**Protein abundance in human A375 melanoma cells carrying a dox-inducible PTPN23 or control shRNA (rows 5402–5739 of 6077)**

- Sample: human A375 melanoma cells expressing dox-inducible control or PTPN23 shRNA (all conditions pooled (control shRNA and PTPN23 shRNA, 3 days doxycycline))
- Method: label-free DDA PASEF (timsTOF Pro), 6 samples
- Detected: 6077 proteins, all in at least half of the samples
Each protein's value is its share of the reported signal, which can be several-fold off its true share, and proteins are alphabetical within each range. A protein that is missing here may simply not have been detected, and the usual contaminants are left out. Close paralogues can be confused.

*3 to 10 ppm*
- ABLIM1 (Actin-binding LIM protein 1)
- ARHGAP11A (Rho GTPase-activating protein 11A)
- CHTF8 (Chromosome transmission fidelity protein 8 homolog)
- DNAJB14 (DnaJ homolog subfamily B member 14)
- ELP4 (Elongator complex protein 4)
- FAM120B (Constitutive coactivator of peroxisome proliferator-activated receptor gamma)
- FAS (Tumor necrosis factor receptor superfamily member 6)
- FRA10AC1 (Protein FRA10AC1)
- MED10 (Mediator of RNA polymerase II transcription subunit 10)
- MTMR12 (Myotubularin-related protein 12)
- NAA30 (N-alpha-acetyltransferase 30)
- PDCL (Phosducin-like protein)
- PIEZO1 (Piezo-type mechanosensitive ion channel component 1)
- PIK3CA (Phosphatidylinositol 4,5-bisphosphate 3-kinase catalytic subunit alpha isoform)
- RNPC3 (RNA-binding region-containing protein 3)
- SIRT3 (NAD-dependent protein deacetylase sirtuin-3, mitochondrial)
- USP1 (Ubiquitin carboxyl-terminal hydrolase 1)
- VPS72 (Vacuolar protein sorting-associated protein 72 homolog)
- WDR76 (WD repeat-containing protein 76)

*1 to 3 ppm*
- ABCC12 (ATP-binding cassette sub-family C member 12)
- ABHD11 (sn-1-specific diacylglycerol lipase ABHD11)
- ABHD16A (Phosphatidylserine lipase ABHD16A)
- ACSS1 (Acetyl-coenzyme A synthetase 2-like, mitochondrial)
- ADAT1 (tRNA-specific adenosine deaminase 1)
- AFTPH (Aftiphilin)
- AGA (N(4)-(beta-N-acetylglucosaminyl)-L-asparaginase)
- AGMO (Alkylglycerol monooxygenase)
- AGPAT1 (1-acyl-sn-glycerol-3-phosphate acyltransferase alpha)
- AGPAT5 (1-acyl-sn-glycerol-3-phosphate acyltransferase epsilon)
- AKTIP (AKT-interacting protein)
- ALDH1L2 (Mitochondrial 10-formyltetrahydrofolate dehydrogenase)
- ALKBH3 (Alpha-ketoglutarate-dependent dioxygenase alkB homolog 3)
- AMZ2 (Archaemetzincin-2)
- ANKRD16 (Ankyrin repeat domain-containing protein 16)
- ANO1 (Anoctamin-1)
- AP4M1 (AP-4 complex subunit mu-1)
- AP5B1 (AP-5 complex subunit beta-1)
- ARHGAP23 (Rho GTPase-activating protein 23)
- ARHGEF40 (Rho guanine nucleotide exchange factor 40)
- ARMC5 (Armadillo repeat-containing protein 5)
- ATG2B (Autophagy-related protein 2 homolog B)
- B4GALT3 (Beta-1,4-galactosyltransferase 3)
- BCAM (Basal cell adhesion molecule)
- BCKDHB (2-oxoisovalerate dehydrogenase subunit beta, mitochondrial)
- BLM (RecQ-like DNA helicase BLM)
- BLOC1S6 (Biogenesis of lysosome-related organelles complex 1 subunit 6)
- BLTP3B (Bridge-like lipid transfer protein family member 3B)
- BRAF (Serine/threonine-protein kinase B-raf)
- BRMS1 (Breast cancer metastasis-suppressor 1)
- C1orf52 (UPF0690 protein C1orf52)
- CASP6 (Caspase-6)
- CCDC90B (Coiled-coil domain-containing protein 90B, mitochondrial)
- CCN1 (CCN family member 1)
- CCNB2 (G2/mitotic-specific cyclin-B2)
- CCND1 (G1/S-specific cyclin-D1)
- CCNYL1 (Cyclin-Y-like protein 1)
- CD96 (T-cell surface protein tactile)
- CDC42EP4 (Cdc42 effector protein 4)
- CDCA2 (Cell division cycle-associated protein 2)
- CDKAL1 (Threonylcarbamoyladenosine tRNA methylthiotransferase)
- CDR2 (Cerebellar degeneration-related protein 2)
- CDYL (Chromodomain Y-like protein)
- CEMIP (Cell migration-inducing and hyaluronan-binding protein)
- CENPC (Centromere protein C)
- CENPM (Centromere protein M)
- CENPP (Centromere protein P)
- CENPU (Centromere protein U)
- CEP250 (Centrosome-associated protein CEP250)
- CFDP1 (Craniofacial development protein 1)
- CINP (Cyclin-dependent kinase 2-interacting protein)
- CKAP2 (Cytoskeleton-associated protein 2)
- CKAP2L (Cytoskeleton-associated protein 2-like)
- CMIP (C-Maf-inducing protein)
- CMTR2 (Cap-specific mRNA (nucleoside-2'-O-)-methyltransferase 2)
- COMMD7 (COMM domain-containing protein 7)
- COX19 (Cytochrome c oxidase assembly protein COX19)
- CRADD (Death domain-containing protein CRADD)
- CRBN (Protein cereblon)
- CSNK1E (Casein kinase I isoform epsilon)
- CSTF2T (Cleavage stimulation factor subunit 2 tau variant)
- CTDNEP1 (CTD nuclear envelope phosphatase 1)
- CTU2 (Cytoplasmic tRNA 2-thiolation protein 2)
- DAB2 (Disabled homolog 2)
- DCAF15 (DDB1- and CUL4-associated factor 15)
- DDX28 (Probable ATP-dependent RNA helicase DDX28)
- DENND6A (Protein DENND6A)
- DIPK2A (Divergent protein kinase domain 2A)
- DNAH6 (Dynein axonemal heavy chain 6)
- DNAJC21 (DnaJ homolog subfamily C member 21)
- DPP8 (Dipeptidyl peptidase 8)
- DUS1L (tRNA-dihydrouridine(16/17) synthase [NAD(P)(+)]-like)
- DYNC2LI1 (Cytoplasmic dynein 2 light intermediate chain 1)
- EBF3 (Transcription factor COE3)
- EIF1B (Eukaryotic translation initiation factor 1b)
- ELF2 (ETS-related transcription factor Elf-2)
- ELP5 (Elongator complex protein 5)
- EPHX4 (Epoxide hydrolase 4)
- EPN3 (Epsin-3)
- ERBB2 (Receptor tyrosine-protein kinase erbB-2)
- ETFDH (Electron transfer flavoprotein-ubiquinone oxidoreductase, mitochondrial)
- EXT2 (Exostosin-2)
- FADS3 (Fatty acid desaturase 3)
- FAM111A (Serine protease FAM111A)
- FAM169A (Soluble lamin-associated protein of 75 kDa)
- FAM210A (Protein FAM210A)
- FAM3A (Protein FAM3A)
- FAM83G (Protein FAM83G)
- FARP2 (FERM, ARHGEF and pleckstrin domain-containing protein 2)
- FAT1 (Protocadherin Fat 1)
- FBXL12 (F-box/LRR-repeat protein 12)
- FBXL19 (F-box/LRR-repeat protein 19)
- FBXL20 (F-box/LRR-repeat protein 20)
- FBXO4 (F-box only protein 4)
- FCHSD1 (F-BAR and double SH3 domains protein 1)
- FRMD5 (FERM domain-containing protein 5)
- FRMD6 (FERM domain-containing protein 6)
- FRMD8 (FERM domain-containing protein 8)
- FST (Follistatin)
- FYN (Tyrosine-protein kinase Fyn)
- GALNT7 (N-acetylgalactosaminyltransferase 7)
- GALT (Galactose-1-phosphate uridylyltransferase)
- GDE1 (Glycerophosphodiester phosphodiesterase 1)
- GLB1L2 (Beta-galactosidase-1-like protein 2)
- GNA14 (Guanine nucleotide-binding protein subunit alpha-14)
- GNB1L (Guanine nucleotide-binding protein subunit beta-like protein 1)
- GNB4 (Guanine nucleotide-binding protein subunit beta-4)
- GNG4 (Guanine nucleotide-binding protein G(I)/G(S)/G(O) subunit gamma-4)
- GORAB (RAB6-interacting golgin)
- GPAT4 (Glycerol-3-phosphate acyltransferase 4)
- GPATCH1 (G patch domain-containing protein 1)
- GPC1 (Glypican-1)
- GPN2 (GPN-loop GTPase 2)
- GPR108 (Protein GPR108)
- GSTM2 (Glutathione S-transferase Mu 2)
- GSTM4 (Glutathione S-transferase Mu 4)
- GSTZ1 (Maleylacetoacetate isomerase)
- H3-3A (Histone H3.3)
- HCFC2 (Host cell factor 2)
- HINT3 (Adenosine 5'-monophosphoramidase HINT3)
- HIRA (Protein HIRA)
- HJURP (Holliday junction recognition protein)
- HLA-H (Putative HLA class I histocompatibility antigen, alpha chain H)
- HMGCL (Hydroxymethylglutaryl-CoA lyase, mitochondrial)
- ICE2 (Little elongation complex subunit 2)
- IL18 (Interleukin-18)
- IL1RAP (Interleukin-1 receptor accessory protein)
- IL7R (Interleukin-7 receptor subunit alpha)
- IQCB1 (IQ calmodulin-binding motif-containing protein 1)
- IQSEC1 (IQ motif and SEC7 domain-containing protein 1)
- ITFG2 (KICSTOR complex protein ITFG2)
- ITSN1 (Intersectin-1)
- JMJD1C (Probable JmjC domain-containing histone demethylation protein 2C)
- JMY (Junction-mediating and -regulatory protein)
- KAT8 (Histone acetyltransferase KAT8)
- KDM2B (Lysine-specific demethylase 2B)
- KHDRBS3 (KH domain-containing, RNA-binding, signal transduction-associated protein 3)
- KIAA0319L (Dyslexia-associated protein KIAA0319-like protein)
- KLHL12 (Kelch-like protein 12)
- LENG9 (Leukocyte receptor cluster member 9)
- LPIN1 (Phosphatidate phosphatase LPIN1)
- LRRC14 (Leucine-rich repeat-containing protein 14)
- LRRC7 (Leucine-rich repeat-containing protein 7)
- LRRC8D (Volume-regulated anion channel subunit LRRC8D)
- LSM11 (U7 snRNA-associated Sm-like protein LSm11)
- MAD2L2 (Mitotic spindle assembly checkpoint protein MAD2B)
- MAFF (Transcription factor MafF)
- MAGEA1 (Melanoma-associated antigen 1)
- MAGEA11 (Melanoma-associated antigen 11)
- MAOA (Amine oxidase [flavin-containing] A)
- MAP1LC3A (Microtubule-associated protein 1 light chain 3 alpha)
- MAP2K7 (Dual specificity mitogen-activated protein kinase kinase 7)
- MAPKAPK3 (MAP kinase-activated protein kinase 3)
- MBD4 (Methyl-CpG-binding domain protein 4)
- MCM3AP (Germinal-center associated nuclear protein)
- MECR (Enoyl-[acyl-carrier-protein] reductase, mitochondrial)
- MED22 (Mediator of RNA polymerase II transcription subunit 22)
- MED25 (Mediator of RNA polymerase II transcription subunit 25)
- MEIS2 (Homeobox protein Meis2)
- MET (Hepatocyte growth factor receptor)
- METTL15 (12S rRNA N(4)-cytidine methyltransferase METTL15)
- MGAT1 (Alpha-1,3-mannosyl-glycoprotein 2-beta-N-acetylglucosaminyltransferase)
- MGAT5 (Alpha-1,6-mannosylglycoprotein 6-beta-N-acetylglucosaminyltransferase A)
- MIB1 (E3 ubiquitin-protein ligase MIB1)
- MIF4GD (MIF4G domain-containing protein)
- MLST8 (Target of rapamycin complex subunit LST8)
- MMACHC (Cyanocobalamin reductase / alkylcobalamin dealkylase)
- MMS22L (Protein MMS22-like)
- MTHFR (Methylenetetrahydrofolate reductase (NADPH))
- MYLK (Myosin light chain kinase, smooth muscle)
- NADK (NAD kinase)
- NAF1 (H/ACA ribonucleoprotein complex non-core subunit NAF1)
- NAV1 (Neuron navigator 1)
- NCOA4 (Nuclear receptor coactivator 4)
- NDUFAF5 (Arginine-hydroxylase NDUFAF5, mitochondrial)
- NFRKB (Nuclear factor related to kappa-B-binding protein)
- NFX1 (Transcriptional repressor NF-X1)
- NLRX1 (NLR family member X1)
- NME3 (Nucleoside diphosphate kinase 3)
- NME4 (Nucleoside diphosphate kinase, mitochondrial)
- NOS1AP (Carboxyl-terminal PDZ ligand of neuronal nitric oxide synthase protein)
- NR2C2 (Nuclear receptor subfamily 2 group C member 2)
- NR4A1 (Nuclear receptor subfamily 4immunitygroup A member 1)
- NRDE2 (Nuclear exosome regulator NRDE2)
- NT5C3B (7-methylguanosine phosphate-specific 5'-nucleotidase)
- OFD1 (Centriole and centriolar satellite protein OFD1)
- OS9 (Protein OS-9)
- OSGEP (tRNA N6-adenosine threonylcarbamoyltransferase)
- OSGEPL1 (tRNA N6-adenosine threonylcarbamoyltransferase, mitochondrial)
- OSMR (Oncostatin-M-specific receptor subunit beta)
- PALLD (Palladin)
- PARP10 (Protein mono-ADP-ribosyltransferase PARP10)
- PARP12 (Protein mono-ADP-ribosyltransferase PARP12)
- PBX2 (Pre-B-cell leukemia transcription factor 2)
- PCBD2 (Pterin-4-alpha-carbinolamine dehydratase 2)
- PCDH1 (Protocadherin-1)
- PCGF6 (Polycomb group RING finger protein 6)
- PCMTD2 (Protein-L-isoaspartate O-methyltransferase domain-containing protein 2)
- PCNT (Pericentrin)
- PDSS1 (All trans-polyprenyl-diphosphate synthase PDSS1)
- PDZD8 (PDZ domain-containing protein 8)
- PEX6 (Peroxisomal ATPase PEX6)
- PI4K2B (Phosphatidylinositol 4-kinase type 2-beta)
- PIP4K2A (Phosphatidylinositol 5-phosphate 4-kinase type-2 alpha)
- PLAUR (Urokinase plasminogen activator surface receptor)
- PLCB1 (1-phosphatidylinositol 4,5-bisphosphate phosphodiesterase beta-1)
- PLD2 (Phospholipase D2)
- PLEKHB2 (Pleckstrin homology domain-containing family B member 2)
- PLEKHF2 (Pleckstrin homology domain-containing family F member 2)
- PLSCR1 (Phospholipid scramblase 1)
- PNPLA7 (Patatin-like phospholipase domain-containing protein 7)
- POC5 (Centrosomal protein POC5)
- POLE2 (DNA polymerase epsilon subunit 2)
- POT1 (Protection of telomeres protein 1)
- PPP1R3D (Protein phosphatase 1 regulatory subunit 3D)
- PPP2CA (Serine/threonine-protein phosphatase 2A catalytic subunit alpha isoform)
- PPTC7 (Protein phosphatase PTC7 homolog)
- PRKACB (cAMP-dependent protein kinase catalytic subunit beta)
- PRMT6 (Protein arginine N-methyltransferase 6)
- PRXL2B (Prostamide/prostaglandin F synthase)
- PTDSS2 (Phosphatidylserine synthase 2)
- PTEN (Phosphatidylinositol 3,4,5-trisphosphate 3-phosphatase and dual-specificity protein phosphatase PTEN)
- RAB29 (Ras-related protein Rab-7L1)
- RAB33B (Ras-related protein Rab-33B)
- RAB6D (Ras-related protein Rab-6D)
- RABGAP1L (Rab GTPase-activating protein 1-like)
- RAD54B (DNA repair and recombination protein RAD54B)
- RALBP1 (RalA-binding protein 1)
- RALGAPA1 (Ral GTPase-activating protein subunit alpha-1)
- RAP2A (Ras-related protein Rap-2a)
- RASSF8 (Ras association domain-containing protein 8)
- RIPK2 (Receptor-interacting serine/threonine-protein kinase 2)
- RMND1 (Required for meiotic nuclear division protein 1 homolog)
- RNASEL (2-5A-dependent ribonuclease)
- RNF24 (RING finger protein 24)
- RNF34 (E3 ubiquitin-protein ligase RNF34)
- RNF41 (E3 ubiquitin-protein ligase NRDP1)
- RPS6KB1 (Ribosomal protein S6 kinase beta-1)
- RTKN (Rhotekin)
- RXRB (Retinoic acid receptor RXR-beta)
- SAGE1 (Sarcoma antigen 1)
- SCYL3 (Protein-associating with the carboxyl-terminal domain of ezrin)
- SDHAF3 (Succinate dehydrogenase assembly factor 3, mitochondrial)
- SEC14L1 (SEC14-like protein 1)
- SEMA4C (Semaphorin-4C)
- SETD1A (Histone-lysine N-methyltransferase SETD1A)
- SETD2 (Histone-lysine N-methyltransferase SETD2)
- SFR1 (Swi5-dependent recombination DNA repair protein 1 homolog)
- SFXN2 (Sideroflexin-2)
- SGSH (N-sulphoglucosamine sulphohydrolase)
- SGTB (Small glutamine-rich tetratricopeptide repeat-containing protein beta)
- SH3BGRL2 (SH3 domain-binding glutamic acid-rich-like protein 2)
- SH3BP5L (SH3 domain-binding protein 5-like)
- SHC4 (SHC-transforming protein 4)
- SHKBP1 (SH3KBP1-binding protein 1)
- SINHCAF (SIN3-HDAC complex-associated factor)
- SLC25A29 (Mitochondrial basic amino acids transporter)
- SLC25A40 (Mitochondrial glutathione transporter SLC25A40)
- SLC30A9 (Proton-coupled zinc antiporter SLC30A9, mitochondrial)
- SLC44A2 (Choline transporter-like protein 2)
- SLC9A1 (Sodium/hydrogen exchanger 1)
- SNAPC4 (snRNA-activating protein complex subunit 4)
- SNRK (SNF-related serine/threonine-protein kinase)
- SNX15 (Sorting nexin-15)
- SNX21 (Sorting nexin-21)
- SNX33 (Sorting nexin-33)
- SPAG1 (Sperm-associated antigen 1)
- SPINDOC (Spindlin interactor and repressor of chromatin-binding protein)
- STARD3NL (STARD3 N-terminal-like protein)
- STAT5B (Signal transducer and activator of transcription 5B)
- STXBP4 (Syntaxin-binding protein 4)
- SUV39H1 (Histone-lysine N-methyltransferase SUV39H1)
- SYS1 (Protein SYS1 homolog)
- TADA1 (Transcriptional adapter 1)
- TAF1B (TATA box-binding protein-associated factor RNA polymerase I subunit B)
- TAGLN3 (Transgelin-3)
- TAOK3 (Serine/threonine-protein kinase TAO3)
- TASOR2 (Protein TASOR 2)
- TBC1D22A (TBC1 domain family member 22A)
- TBC1D9 (TBC1 domain family member 9)
- TCEAL1 (Transcription elongation factor A protein-like 1)
- TCF7L2 (Transcription factor 7-like 2)
- TDRD3 (Tudor domain-containing protein 3)
- TDRD7 (Tudor domain-containing protein 7)
- TDRKH (Tudor and KH domain-containing protein)
- TEFM (Transcription elongation factor, mitochondrial)
- TGFBR2 (TGF-beta receptor type-2)
- TMEM87B (Transmembrane protein 87B)
- TMEM9B (Transmembrane protein 9B)
- TNFAIP2 (Tumor necrosis factor alpha-induced protein 2)
- TPBG (Trophoblast glycoprotein)
- TRAPPC2B (Trafficking protein particle complex subunit 2B)
- TRIM21 (E3 ubiquitin-protein ligase TRIM21)
- TRIM3 (Tripartite motif-containing protein 3)
- TRMU (Mitochondrial tRNA-specific 2-thiouridylase 1)
- TTL (Tubulin--tyrosine ligase)
- TUSC3 (Dolichyl-diphosphooligosaccharide--protein glycosyltransferase subunit TUSC3)
- TUT4 (Terminal uridylyltransferase 4)
- TWSG1 (Twisted gastrulation protein homolog 1)
- UBAP1 (Ubiquitin-associated protein 1)
- UBL3 (Ubiquitin-like protein 3)
- UBXN4 (UBX domain-containing protein 4)
- UEVLD (Ubiquitin-conjugating enzyme E2 variant 3)
- UQCC2 (Ubiquinol-cytochrome c reductase complex assembly factor 2)
- UQCC4 (Ubiquinol-cytochrome c reductase complex assembly factor 4)
- USP28 (Ubiquitin carboxyl-terminal hydrolase 28)
- VAPB (Vesicle-associated membrane protein-associated protein B/C)
- XAGE1A (X antigen family member 1)
- XPR1 (Solute carrier family 53 member 1)
- XRCC3 (DNA repair protein XRCC3)
- ZC3H7B (Zinc finger CCCH domain-containing protein 7B)
- ZCCHC24 (Zinc finger CCHC domain-containing protein 24)
- ZDHHC21 (Palmitoyltransferase ZDHHC21)
- ZFP36L1 (mRNA decay activator protein ZFP36L1)
- ZKSCAN1 (Zinc finger protein with KRAB and SCAN domains 1)
- ZMYM1 (Zinc finger MYM-type protein 1)
- ZMYND11 (Zinc finger MYND domain-containing protein 11)
- ZNF669 (Zinc finger protein 669)
- ZNF732 (Zinc finger protein 732)